ITGA1, Integrin subunit alpha 1, Bos taurus

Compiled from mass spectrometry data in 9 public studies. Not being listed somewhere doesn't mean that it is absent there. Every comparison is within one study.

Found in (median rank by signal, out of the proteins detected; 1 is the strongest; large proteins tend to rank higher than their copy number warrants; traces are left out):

kidney [#680 of 5200 (1 study)]
myoblasts [#960 of 4800 (1 study)]
MDBK cells [#1600 of 3100 (1 study)]
MDBK cells (Bos taurus with Caprine alphaherpesvirus 1) [#1700 of 3100 (1 study)]
arcuate nucleus [#2100 of 4300 (1 study)]
anterior pituitary [#2000 of 3800 (1 study)]
submandibular gland [#2100 of 3100 (1 study)]
granulosa cells [#2400 of 4100 (1 study)]

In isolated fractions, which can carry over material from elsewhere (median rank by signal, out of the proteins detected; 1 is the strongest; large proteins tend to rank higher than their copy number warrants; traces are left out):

oviduct, decellularized extracellular matrix [#460 of 2500 (1 study)]
seminal plasma, extracellular vesicles [#460 of 1800 (1 study)]

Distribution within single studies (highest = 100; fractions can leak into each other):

oviduct decellularized extracellular matrix 100, ovarian cortex decellularized extracellular matrix 48, ovarian medulla decellularized extracellular matrix 42, endometrium decellularized extracellular matrix 38

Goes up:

conventional differentiation medium vs undifferentiated myoblasts in myoblast medium — primary bovine myoblast lines derived from skeletal muscle and expanded in culture — 1.9x (n=2)

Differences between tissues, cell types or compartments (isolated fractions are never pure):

endometrium vs oviduct — Bos taurus decellularized extracellular matrix — 2.6x lower (n=10)